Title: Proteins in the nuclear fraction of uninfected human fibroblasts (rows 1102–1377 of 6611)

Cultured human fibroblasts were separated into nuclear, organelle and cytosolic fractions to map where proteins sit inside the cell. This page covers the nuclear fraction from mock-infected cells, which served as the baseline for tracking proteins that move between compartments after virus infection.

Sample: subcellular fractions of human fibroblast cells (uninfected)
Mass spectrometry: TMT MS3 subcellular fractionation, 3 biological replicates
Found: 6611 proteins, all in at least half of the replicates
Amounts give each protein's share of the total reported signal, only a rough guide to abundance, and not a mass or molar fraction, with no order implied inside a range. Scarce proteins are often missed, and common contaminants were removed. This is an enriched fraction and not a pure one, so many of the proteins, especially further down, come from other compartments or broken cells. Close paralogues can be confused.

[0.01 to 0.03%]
gene_name,annotated_in
ABCC1,cell membrane and basolateral cell membrane
ABCD3,peroxisome
ACOX1,peroxisome
AFF4,nucleus and chromosome
AKAP13,cytoplasm and cytosol
AKAP9,Golgi and cytoplasm
ANKHD1,cytoplasm
ANP32B,nucleus and cytoplasm
AP3B1,cytoplasmic vesicle and clathrin-coated vesicle membrane
AP3D1,cytoplasm and Golgi
ARCN1,cytoplasm and Golgi
ARHGAP35,cytoplasm and cytoskeleton
ARID1B,nucleus
ARPC1B,cytoplasm and cytoskeleton
ATM,nucleus and cytoplasmic vesicle
ATP5PB,mitochondrion
ATP5PO,mitochondrion
ATXN2,cytoplasm
BAIAP2,cytoplasm and membrane
C1QBP,mitochondrion and nucleus
CACYBP,nucleus and cytoplasm
CAD,cytoplasm and nucleus
CAMK2D,cell membrane and sarcolemma
CAPN2,cytoplasm and cell membrane
CBX3,nucleus
CDC40,nucleus
CDCA2,nucleus
CDH11,cell membrane
CDK12,nucleus
CHAF1B,nucleus and cytoplasm
CHCHD3,mitochondrion and cytoplasm
CHD2,nucleus
CHD8,nucleus
CIZ1,nucleus
CLSPN,nucleus
CMAS,nucleus
CMTR1,nucleus
CNP,membrane and melanosome
COL14A1,secreted and extracellular space
COPS2,cytoplasm and nucleus
CRIM1,secreted and cell membrane
CRNKL1,nucleus
CSNK2A1,nucleus
CSTF1,nucleus
CUL3,nucleus and Golgi
CUL5,nucleus
DAP3,mitochondrion
DARS1,cytoplasm and cytosol
DAZAP1,cytoplasm and nucleus
DDOST,endoplasmic reticulum
DDX39A,nucleus and cytoplasm
DDX41,nucleus and cytoplasm
DDX52,nucleus and nucleolus
DDX56,nucleus and nucleolus
DDX6,cytoplasm and p-body
DHX36,nucleus and cytoplasm
DNAJB12,endoplasmic reticulum and nucleus
DOCK1,cytoplasm and membrane
DPF2,nucleus and cytoplasm
ECE1,cell membrane
ECI2,mitochondrion and peroxisome
EHMT1,nucleus and chromosome
EIF3G,cytoplasm and nucleus
EIF4G3,
EMILIN1,secreted and extracellular space
ERO1A,endoplasmic reticulum and Golgi
ERP44,endoplasmic reticulum
ESYT2,cell membrane and endoplasmic reticulum
ETFA,mitochondrion
EWSR1,nucleus and cytoplasm
EXOC1,midbody and midbody ring
EXOC7,cytoplasm and cytosol
EXOC8,cytoplasm and perinuclear region
EXOSC7,nucleus and nucleolus
EXOSC8,cytoplasm and nucleus
FAP,cell surface and cell membrane
FARP1,cell membrane and synapse
FIP1L1,nucleus
FKBP15,cytoplasm and cell projection
FKBP8,mitochondrion
FLOT1,cell membrane and endosome
FLOT2,cell membrane and membrane
FLT1,cell membrane and endosome
FSTL1,secreted
FXR2,cytoplasm and cytoplasmic ribonucleoprotein granule
GAR1,nucleus and nucleolus
GLE1,nucleus and cytoplasm
GNAI2,cytoplasm and cytoskeleton
GNB1,
GNL3L,nucleus and nucleolus
GOLIM4,Golgi and endosome membrane
GPATCH4,
GPC1,cell membrane and endosome
GPX8,membrane
GSPT1,
GTF2F2,nucleus
GTF2H1,nucleus
GTF3C5,nucleus
H2AZ2,nucleus and chromosome
HDGFL2,nucleus and cytoplasm
HECTD1,
HIP1,cytoplasm and nucleus
HMGN3,nucleus
IARS1,cytoplasm and cytosol
ILKAP,cytoplasm
INTS1,nucleus
INTS3,nucleus and cytoplasm
INTS6,nucleus and chromosome
ITGA3,cell membrane and cell projection
ITPRIP,cell membrane and nucleus
ITSN1,endomembrane system and synapse
KARS1,cytoplasm and cytosol
KIAA1217,cytoplasm and cytoskeleton
KIF22,nucleus and cytoplasm
KIF5B,cytoplasm and cytoskeleton
KRI1,
LIMCH1,cytoplasm and cytoskeleton
LMAN2,endoplasmic reticulum and Golgi
LMOD1,cytoplasm and myofibril
LRPAP1,rough endoplasmic reticulum lumen and endoplasmic reticulum
LRRC41,
LSS,endoplasmic reticulum
MANF,secreted and endoplasmic reticulum
MAVS,mitochondrion and peroxisome
MBD2,nucleus and chromosome
ME2,mitochondrion
MED12,nucleus
METAP2,cytoplasm
MICAL3,cytoplasm and cell cortex
MMP14,cell membrane and melanosome
MMUT,mitochondrion and cytoplasm
MOGS,endoplasmic reticulum
MORF4L2,nucleus
MOV10,cytoplasm and p-body
MRPL12,mitochondrion
MRPS22,mitochondrion
MYCBP2,nucleus and cell projection
MYDGF,secreted and endoplasmic reticulum
MYL6B,
NAA25,cytoplasm
NCAPG2,nucleus
NCEH1,cell membrane and microsome
NCOA5,nucleus
NELFA,nucleus
NELFB,nucleus
NF1,nucleus and nucleolus
NIBAN2,cytoplasm and cytosol
NOL6,nucleus and nucleolus
NOSIP,cytoplasm and nucleus
NOTCH2,cell membrane and nucleus
NSA2,nucleus and nucleolus
NSDHL,endoplasmic reticulum and lipid droplet
NUDT21,nucleus and cytoplasm
NUSAP1,cytoplasm and nucleus
NVL,nucleus and nucleoplasm
P3H2,endoplasmic reticulum and sarcoplasmic reticulum
PACSIN2,cytoplasm and cytoskeleton
PAPOLA,cytoplasm and nucleus
PARVA,cell junction and focal adhesion
PDGFRB,cell membrane and cytoplasmic vesicle
PHF14,nucleus and chromosome
PHF2,nucleus and nucleolus
PHGDH,
PKN2,cytoplasm and nucleus
PLXNA1,cell membrane
PNPLA6,endoplasmic reticulum
POLR3A,nucleus and cytoplasm
POM121,nucleus and nuclear pore complex
POTEF,cytoplasm and cell cortex
PPM1G,cytoplasm and membrane
PPP1R18,cytoplasm and cytoskeleton
PPP1R8,nucleus and cytoplasm
PPP4R3A,cytoplasm and cytoskeleton
PQBP1,nucleus and cytoplasmic granule
PRDX4,cytoplasm and endoplasmic reticulum
PRPF38B,nucleus
PSAP,lysosome and secreted
PSMA4,cytoplasm and nucleus
PSMA5,cytoplasm and nucleus
PSMA7,cytoplasm and nucleus
PTCD3,mitochondrion
PWP1,nucleus and nucleolus
QKI,nucleus and cytoplasm
QSER1,chromosome
RAB5C,cell membrane and early endosome membrane
RAE1,cytoplasm and nucleus
RALB,cell membrane and midbody
RAN,nucleus and cytoplasm
RBM34,nucleus and nucleolus
RBM8A,nucleus and cytoplasm
RCN2,endoplasmic reticulum
RDX,cell membrane and cytoplasm
RFC2,nucleus
RFC5,nucleus
RMDN1,cytoplasm and cytoskeleton
RPL18,cytoplasm and cytosol
RPL22,cytoplasm
RPL26L1,
RPL31,cytoplasm
RPS21,cytoplasm and cytosol
RPS5,cytoplasm and nucleus
S100A10,
SAMHD1,nucleus and chromosome
SAMM50,mitochondrion and cytoplasm
SARNP,nucleus
SCRIB,cell membrane and cell junction
SDAD1,nucleus and nucleolus
SDHB,mitochondrion
SEC22B,endoplasmic reticulum and Golgi
SEC24C,cytoplasmic vesicle and copii-coated vesicle membrane
SEC24D,cytoplasmic vesicle and copii-coated vesicle membrane
SEC61A1,endoplasmic reticulum
SEH1L,chromosome and centromere
SENP3,nucleus and nucleolus
SEPHS1,cell membrane and nucleus
SEPTIN10,cytoplasm and cytoskeleton
SEPTIN8,cytoplasm and cytoskeleton
SET,cytoplasm and cytosol
SETD2,nucleus and chromosome
SETX,nucleus and nucleoplasm
SF3B6,nucleus
SIPA1L1,cytoplasm and cytoskeleton
SKIC2,nucleus and cytoplasm
SLC25A12,mitochondrion
SLC25A13,mitochondrion
SLC4A1AP,nucleus and cytoplasm
SLK,cytoplasm
SMARCD2,nucleus
SMPD4,endoplasmic reticulum and Golgi
SPCS2,endoplasmic reticulum
SPTLC2,endoplasmic reticulum
SRCAP,nucleus
SRP14,cytoplasm
SRSF2,nucleus and nucleoplasm
SRSF3,nucleus and cytoplasm
SRSF5,nucleus
STK10,cell membrane
STXBP3,cytoplasm and cytosol
SUB1,nucleus
SUCLA2,mitochondrion
SVIL,cell membrane and cytoplasm
SYNM,cytoplasm and cytoskeleton
TACC1,cytoplasm and nucleus
TAOK3,cytoplasm and cell membrane
TCF20,nucleus
TEX10,nucleus and nucleoplasm
TFIP11,cytoplasm and nucleus
THOC5,nucleus and cytoplasm
TJP2,cell junction and adherens junction
TMED2,cytoplasmic vesicle membrane and cytoplasmic vesicle
TNPO1,cytoplasm and nucleus
TNS3,cell junction and focal adhesion
TRIM33,nucleus
TXLNA,
USP10,cytoplasm and nucleus
USP48,cytoplasm and nucleus
USP5,cytoplasm and stress granule
USP9X,cytoplasm and cytosol
UTP11,nucleus and nucleolus
UTP15,nucleus and nucleolus
UTP6,nucleus and nucleolus
VAT1,cytoplasm and mitochondrion
VDAC3,mitochondrion and membrane
VIRMA,nucleus and nucleoplasm
WASHC2A,early endosome membrane and cell membrane
WDR12,nucleus and nucleolus
WDR33,nucleus
WDR46,nucleus and nucleolus
WTAP,nucleus and nucleoplasm
YTHDC1,nucleus
ZC3H7A,nucleus
ZC3H7B,nucleus
ZEB1,nucleus
ZMYM4,
ZNF148,nucleus
ZW10,cytoplasm and endoplasmic reticulum